# Bos taurus EIF2S1 – Eukaryotic translation initiation factor 2 subunit 1

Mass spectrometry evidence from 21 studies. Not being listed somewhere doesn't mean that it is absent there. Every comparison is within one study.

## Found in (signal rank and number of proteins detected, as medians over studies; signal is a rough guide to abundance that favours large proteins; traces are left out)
• soft palate epithelial cells (Bos taurus with Foot-and-mouth disease virus) — no. 170 of 2400 (1 study)
• granulosa cells — no. 330 of 4100 (1 study)
• blastocyst — no. 370 of 2200 (2 studies, 310 to 430)
• myoblasts — no. 570 of 4800 (1 study)
• peripheral blood lymphocytes — no. 370 of 1900 (1 study)
• cumulus cells — no. 460 of 2100 (1 study)
• rumen epithelium — no. 580 of 3000 (1 study)
• endometrial epithelial cells — no. 470 of 1700 (1 study)
• MDBK cells (Bos taurus with Caprine alphaherpesvirus 1) — no. 670 of 3100 (1 study)
• submandibular gland — no. 690 of 3100 (1 study)
• MDBK cells — no. 720 of 3100 (1 study)
• corpus luteum — no. 610 of 1700 (1 study)
• anterior pituitary — no. 1000 of 3800 (1 study)
• 8-12 cell embryo — no. 710 of 1600 (1 study)
• kidney — no. 1300 of 5200 (1 study)
• testis — no. 1300 of 4400 (1 study)
• arcuate nucleus — no. 1400 of 4300 (1 study)
• 4-6 cell embryo — no. 910 of 1600 (1 study)
• vitreous humor — no. 780 of 1200 (1 study)
• milk somatic cells — no. 1000 of 1500 (1 study)
• embryo — no. 1100 of 1700 (1 study)

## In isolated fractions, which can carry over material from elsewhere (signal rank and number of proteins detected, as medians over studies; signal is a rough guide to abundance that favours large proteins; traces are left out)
• oviduct, decellularized extracellular matrix — no. 540 of 2500 (1 study)
• endometrium, decellularized extracellular matrix — no. 530 of 1900 (1 study)

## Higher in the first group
• blastocyst vs 8-12 cell stage [pools of 4 in vivo-developed embryos from Holstein donor cows]: 5.4× (n=4)
• heat inactivation after EV depletion vs no heat inactivation [small extracellular vesicles isolated by ultracentrifugation from foetal bovine serum]: 2.5× (n=3)
• heat inactivation after EV depletion vs heat inactivation before EV depletion [small extracellular vesicles isolated by ultracentrifugation from foetal bovine serum]: 1.5× (n=3)

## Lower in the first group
• pregnancy month >7 vs month 1-2 [corpus luteum of German Fleckvieh dairy cows]: 1.7× (n=8)
• conventional differentiation medium vs undifferentiated myoblasts in myoblast medium [primary bovine myoblast lines derived from skeletal muscle and expanded in culture]: 1.7× (n=2)